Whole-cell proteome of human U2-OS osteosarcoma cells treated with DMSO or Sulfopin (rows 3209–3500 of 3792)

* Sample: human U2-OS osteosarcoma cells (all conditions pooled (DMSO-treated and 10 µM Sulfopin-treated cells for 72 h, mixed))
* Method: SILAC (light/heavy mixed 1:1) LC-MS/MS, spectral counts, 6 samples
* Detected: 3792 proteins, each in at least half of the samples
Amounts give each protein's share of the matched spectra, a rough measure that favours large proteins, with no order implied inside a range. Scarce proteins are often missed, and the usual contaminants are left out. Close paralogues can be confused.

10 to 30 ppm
* AARS2 Alanine--tRNA ligase, mitochondrial
* ABCB1 ATP-dependent translocase ABCB1
* ABCC4 ATP-binding cassette sub-family C member 4
* ABI2 Abl interactor 2
* ACY1 Aminoacylase-1
* ALDH16A1 Aldehyde dehydrogenase family 16 member A1
* ALKBH5 RNA demethylase ALKBH5
* ANAPC1 Anaphase-promoting complex subunit 1
* ANAPC2 Anaphase-promoting complex subunit 2
* ANAPC5 Anaphase-promoting complex subunit 5
* ANO6 Anoctamin-6
* APOBEC3F DNA dC->dU-editing enzyme APOBEC-3F
* ARK2N Protein ARK2N
* ARMC6 Armadillo repeat-containing protein 6
* ARMC8 Armadillo repeat-containing protein 8
* ARPC1A Actin-related protein 2/3 complex subunit 1A
* ARPC5L Actin-related protein 2/3 complex subunit 5-like protein
* ARRB2 Beta-arrestin-2
* ASCC3 Activating signal cointegrator 1 complex subunit 3
* ATE1 Arginyl-tRNA--protein transferase 1
* ATP6AP1 V-type proton ATPase subunit S1
* AURKA Aurora kinase A
* BABAM1 BRISC and BRCA1-A complex member 1
* BAZ1A Bromodomain adjacent to zinc finger domain protein 1A
* BET1 BET1 homolog
* BNIP1 Vesicle transport protein SEC20
* BUB1 Mitotic checkpoint serine/threonine-protein kinase BUB1
* CAB39L/CAB39 Calcium-binding protein 39-like
* CALCOCO2 Calcium-binding and coiled-coil domain-containing protein 2
* CARMIL1 F-actin-uncapping protein LRRC16A
* CASK Peripheral plasma membrane protein CASK
* CASP6 Caspase-6
* CASP7 Caspase-7
* CBX2 Chromobox protein homolog 2
* CBX8 Chromobox protein homolog 8
* CCDC134 Coiled-coil domain-containing protein 134
* CCDC25 Coiled-coil domain-containing protein 25
* CCDC93 Coiled-coil domain-containing protein 93
* CCDC97 Coiled-coil domain-containing protein 97
* CCDC9B Coiled-coil domain-containing protein 9B
* CCNK Cyclin-K
* CCNY Cyclin-Y
* CD58 Lymphocyte function-associated antigen 3
* CDC40 Pre-mRNA-processing factor 17
* CDC45 Cell division control protein 45 homolog
* CDCA8 Borealin
* CDKAL1 Threonylcarbamoyladenosine tRNA methylthiotransferase
* CFAP36 Cilia- and flagella-associated protein 36
* CHAC2 Glutathione-specific gamma-glutamylcyclotransferase 2
* CHAF1B Chromatin assembly factor 1 subunit B
* CHD9 Chromodomain-helicase-DNA-binding protein 9
* CHLSN Protein cholesin
* CHMP7 Charged multivesicular body protein 7
* CHTOP Chromatin target of PRMT1 protein
* CHUK Inhibitor of nuclear factor kappa-B kinase subunit alpha
* CLASRP CLK4-associating serine/arginine rich protein
* CLIP2 CAP-Gly domain-containing linker protein 2
* CLPP ATP-dependent Clp protease proteolytic subunit, mitochondrial
* CNIH1 Protein cornichon homolog 1
* CNOT6L/CNOT6 CCR4-NOT transcription complex subunit 6-like
* CNPY3 Protein canopy homolog 3
* COA3 Cytochrome c oxidase assembly factor 3 homolog, mitochondrial
* COG6 Conserved oligomeric Golgi complex subunit 6
* COMMD10 COMM domain-containing protein 10
* COQ5 2-methoxy-6-polyprenyl-1,4-benzoquinol methylase, mitochondrial
* COQ8B Atypical kinase COQ8B, mitochondrial
* COX7A2L Cytochrome c oxidase subunit 7A2-like, mitochondrial
* CPPED1 Serine/threonine-protein phosphatase CPPED1
* CWC22 Pre-mRNA-splicing factor CWC22 homolog
* CYCS Cytochrome c
* CYP4F11 Cytochrome P450 4F11
* DCTN5 Dynactin subunit 5
* DDAH2 Putative hydrolase DDAH2
* DDRGK1 DDRGK domain-containing protein 1
* DDX31 ATP-dependent DNA helicase DDX31
* DIP2A/DIP2B Disco-interacting protein 2 homolog A
* DMAP1 DNA methyltransferase 1-associated protein 1
* DNAJB5 DnaJ homolog subfamily B member 5
* DNAJC21 DnaJ homolog subfamily C member 21
* DPM3 Dolichol-phosphate mannosyltransferase subunit 3
* DR1 Protein Dr1
* DSP Desmoplakin
* DTX3L E3 ubiquitin-protein ligase DTX3L
* EIF4E2 Eukaryotic translation initiation factor 4E type 2
* ENPP4 Bis(5'-adenosyl)-triphosphatase ENPP4
* EP300/CREBBP Histone acetyltransferase p300
* EP400 E1A-binding protein p400
* ESPL1 Separin
* FAM3C Protein FAM3C
* FBXO7 F-box only protein 7
* FCF1 rRNA-processing protein FCF1 homolog
* FERMT1 Fermitin family homolog 1
* FGF1 Fibroblast growth factor 1
* FN3KRP Ketosamine-3-kinase
* FRG1 Protein FRG1
* FUCA2 Plasma alpha-L-fucosidase
* FUNDC2 FUN14 domain-containing protein 2
* GALNT7 N-acetylgalactosaminyltransferase 7
* GCFC2 Intron Large complex component GCFC2
* GDAP1 Ganglioside-induced differentiation-associated protein 1
* GEMIN6 Gem-associated protein 6
* GGA2 ADP-ribosylation factor-binding protein GGA2
* GGA3 ADP-ribosylation factor-binding protein GGA3
* GIT2 ARF GTPase-activating protein GIT2
* GOLGA4 Golgin subfamily A member 4
* GOLM1 Golgi membrane protein 1
* GPC4/GPC6 Glypican-4
* GPRC5A Retinoic acid-induced protein 3
* GPX4 Phospholipid hydroperoxide glutathione peroxidase GPX4
* GRN Progranulin
* GSK3A Glycogen synthase kinase-3 alpha
* GTF2E1 General transcription factor IIE subunit 1
* HAX1 HCLS1-associated protein X-1
* HELLS Lymphoid-specific helicase
* HEMK2 Methyltransferase HEMK2
* HMGB3 High mobility group protein B3
* HSF1 Heat shock factor protein 1
* HTATIP2 Protein HTATIP2
* HTT Huntingtin
* IDH2 Isocitrate dehydrogenase [NADP], mitochondrial
* IFT27 Intraflagellar transport protein 27 homolog
* IGSF8 Immunoglobulin superfamily member 8
* INPPL1 Phosphatidylinositol 3,4,5-trisphosphate 5-phosphatase 2
* INTS1 Integrator complex subunit 1
* IP6K1 Inositol hexakisphosphate kinase 1
* IRAK1 Interleukin-1 receptor-associated kinase 1
* KATNA1 Katanin p60 ATPase-containing subunit A1
* KIAA0586 Protein TALPID3
* L3HYPDH Trans-3-hydroxy-L-proline dehydratase
* LAT2 Linker for activation of T-cells family member 2
* LGALS8 Galectin-8
* LMO7 LIM domain only protein 7
* LNPEP Leucyl-cystinyl aminopeptidase
* LRPAP1 Alpha-2-macroglobulin receptor-associated protein
* LRRC57 Leucine-rich repeat-containing protein 57
* LSM14A Protein LSM14 homolog A
* MAN2B1 Lysosomal alpha-mannosidase
* MANF Mesencephalic astrocyte-derived neurotrophic factor
* MAP3K7 Mitogen-activated protein kinase kinase kinase 7
* MAPRE3 Microtubule-associated protein RP/EB family member 3
* MAZ Myc-associated zinc finger protein
* MECP2 Methyl-CpG-binding protein 2
* MELTF Melanotransferrin
* MEN1 Menin
* MESD LRP chaperone MESD
* METTL13 eEF1A lysine and N-terminal methyltransferase
* METTL17 Ribosome assembly protein METTL17, mitochondrial
* METTL2A tRNA N(3)-cytidine methyltransferase METTL2A
* MFF Mitochondrial fission factor
* MGME1 Mitochondrial genome maintenance exonuclease 1
* MIA3 Transport and Golgi organization protein 1 homolog
* MICU1 Calcium uptake protein 1, mitochondrial
* MIER1 Mesoderm induction early response protein 1
* MLLT1 Protein ENL
* MMADHC Cobalamin trafficking protein CblD
* MOCS2 Molybdopterin synthase catalytic subunit
* MORC2 ATPase MORC2
* MORF4L2 Mortality factor 4-like protein 2
* MPP2/PALS2 MAGUK p55 subfamily member 2
* MRPL14 Large ribosomal subunit protein uL14m
* MRPL45 Large ribosomal subunit protein mL45
* MRPL49 Large ribosomal subunit protein mL49
* MRPS14 Small ribosomal subunit protein uS14m
* MRPS18B Small ribosomal subunit protein mS40
* MRTFA Myocardin-related transcription factor A
* MSTO1 Protein misato homolog 1
* MTG1 Mitochondrial ribosome-associated GTPase 1
* MTPN Myotrophin
* MVK Mevalonate kinase
* MYL1/MYL3 Myosin light chain 1/3, skeletal muscle isoform
* MYO1F/MYO1E Unconventional myosin-If
* NAA30 N-alpha-acetyltransferase 30
* NAB2 NGFI-A-binding protein 2
* NARS2 Asparaginyl-tRNA synthetase
* NCAM1 Neural cell adhesion molecule 1
* NCK2/NCK1 Cytoplasmic protein NCK2
* NDUFB1 NADH dehydrogenase [ubiquinone] 1 beta subcomplex subunit 1
* NDUFB10 NADH dehydrogenase [ubiquinone] 1 beta subcomplex subunit 10
* NDUFB5 NADH dehydrogenase [ubiquinone] 1 beta subcomplex subunit 5, mitochondrial
* NDUFS4 NADH dehydrogenase [ubiquinone] iron-sulfur protein 4, mitochondrial
* NEDD4L E3 ubiquitin-protein ligase NEDD4-like
* NFKBIB NF-kappa-B inhibitor beta
* NIPSNAP2 Protein NipSnap homolog 2
* NIT1 Deaminated glutathione amidase
* NSD2 Histone-lysine N-methyltransferase NSD2
* NSUN4 5-cytosine rRNA methyltransferase NSUN4
* NUDT3 Diphosphoinositol polyphosphate phosphohydrolase 1
* NVL Nuclear valosin-containing protein-like
* PAK1IP1 p21-activated protein kinase-interacting protein 1
* PAK4 Serine/threonine-protein kinase PAK 4
* PALS1 Protein PALS1
* PANX1 Pannexin-1
* PARD6B Partitioning defective 6 homolog beta
* PARP9 Protein mono-ADP-ribosyltransferase PARP9
* PC Pyruvate carboxylase, mitochondrial
* PCCB Propionyl-CoA carboxylase beta chain, mitochondrial
* PDCD4 Programmed cell death protein 4
* PDXP Chronophin
* PFKFB3 6-phosphofructo-2-kinase/fructose-2,6-bisphosphatase 3
* PHF23 PHD finger protein 23
* PISD Phosphatidylserine decarboxylase proenzyme, mitochondrial
* PLA2G15 Lysosomal phospholipase A and acyltransferase
* PLGRKT Plasminogen receptor (KT)
* PLXNA1 Plexin-A1
* PRAME Melanoma antigen preferentially expressed in tumors
* PRNP Major prion protein
* PRRC2B Protein PRRC2B
* PSPH Phosphoserine phosphatase
* PTDSS1 Phosphatidylserine synthase 1
* PTS 6-pyruvoyl tetrahydrobiopterin synthase
* RAB12 Ras-related protein Rab-12
* RAB3GAP2 Rab3 GTPase-activating protein non-catalytic subunit
* RAB43 Ras-related protein Rab-43
* RABGGTA Geranylgeranyl transferase type-2 subunit alpha
* RABL6 Rab-like protein 6
* RAD51AP1 RAD51-associated protein 1
* RALB Ras-related protein Ral-B
* RBPJ Recombining binding protein suppressor of hairless
* RETREG3 Reticulophagy regulator 3
* RINT1 RAD50-interacting protein 1
* RMND1 Required for meiotic nuclear division protein 1 homolog
* RNASEH2A Ribonuclease H2 subunit A
* RXRA Retinoic acid receptor RXR-alpha
* SAP130 Histone deacetylase complex subunit SAP130
* SCAF8 SR-related and CTD-associated factor 8
* SDF4 45 kDa calcium-binding protein
* SEL1L Protein sel-1 homolog 1
* SENP8 Sentrin-specific protease 8
* SETD3 Actin-histidine N-methyltransferase
* SF3B5 Splicing factor 3B subunit 5
* SGPP1 Sphingosine-1-phosphate phosphatase 1
* SH3BGRL Adapter SH3BGRL
* SH3BP4 SH3 domain-binding protein 4
* SHROOM1 Protein Shroom1
* SKIC2 Superkiller complex protein 2
* SKIC3 Superkiller complex protein 3
* SLC25A4 ADP/ATP translocase 1
* SLC2A3/SLC2A14 Solute carrier family 2, facilitated glucose transporter member 3
* SLC5A3 Sodium/myo-inositol cotransporter
* SMAD4 Mothers against decapentaplegic homolog 4
* SMC5 Structural maintenance of chromosomes protein 5
* SNX11 Sorting nexin-11
* SPOUT1 28S rRNA (uridine-N(3))-methyltransferase
* STEEP1 STING ER exit protein
* STIM1 Stromal interaction molecule 1
* STK3 Serine/threonine-protein kinase 3
* STK4 Serine/threonine-protein kinase 4
* STX16 Syntaxin-16
* SUN2 SUN domain-containing protein 2
* SUZ12 Polycomb protein SUZ12
* SYDE1 Rho GTPase-activating protein SYDE1
* TAP2 Antigen peptide transporter 2
* TBC1D1 TBC1 domain family member 1
* TBCC Tubulin-specific chaperone C
* TCF20 Transcription factor 20
* TCP11L1 T-complex protein 11-like protein 1
* TFPI2 Tissue factor pathway inhibitor 2
* TGFB1I1 Transforming growth factor beta-1-induced transcript 1 protein
* TGS1 Trimethylguanosine synthase
* TLE3 Transducin-like enhancer protein 3
* TLN2 Talin-2
* TM9SF4 Transmembrane 9 superfamily member 4
* TOR2A Torsin-2A
* TRAM1 Translocating chain-associated membrane protein 1
* TRAPPC3 Trafficking protein particle complex subunit 3
* TRIM24 Transcription intermediary factor 1-alpha
* TRIM33 E3 ubiquitin-protein ligase TRIM33
* TRIP4 Activating signal cointegrator 1
* TTF2 Transcription termination factor 2
* TUFT1 Tuftelin
* TXNL4B Thioredoxin-like protein 4B
* TXNRD2 Thioredoxin reductase 2, mitochondrial
* UBE2H Ubiquitin-conjugating enzyme E2 H
* UBE2V2 Ubiquitin-conjugating enzyme E2 variant 2
* UBR7 Putative E3 ubiquitin-protein ligase UBR7
* UBXN6 UBX domain-containing protein 6
* URM1 Ubiquitin-related modifier 1
* USP28 Ubiquitin carboxyl-terminal hydrolase 28
* USP4 Ubiquitin carboxyl-terminal hydrolase 4
* UTP23 rRNA-processing protein UTP23 homolog
* VAV2 Guanine nucleotide exchange factor VAV2
* VPS33B Vacuolar protein sorting-associated protein 33B
* VPS36 Vacuolar protein-sorting-associated protein 36
* WARS2 Tryptophan--tRNA ligase, mitochondrial
* WDR48 WD repeat-containing protein 48
* YTHDC1 YTH domain-containing protein 1
* ZC3HAV1L Zinc finger CCCH-type antiviral protein 1-like
* ZC3HC1 Zinc finger C3HC-type protein 1
* ZMYND8 MYND-type zinc finger-containing chromatin reader ZMYND8
* ZNF148 Zinc finger protein 148
* ZNF316 Zinc finger protein 316
* ZNF609 Zinc finger protein 609